## accA, Acetyl-coenzyme A carboxylase carboxyl transferase subunit alpha, Clostridioides difficile

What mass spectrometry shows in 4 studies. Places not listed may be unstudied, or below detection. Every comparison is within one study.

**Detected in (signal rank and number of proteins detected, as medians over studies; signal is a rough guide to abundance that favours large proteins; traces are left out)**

- spores — #180 of 1100 (1 study)
- cultured cells — #510 of 1600 (3 studies, 380 to 620)
- cultured cells (Clostridioides difficile with Agathobacter rectalis) — #660 of 1700 (1 study)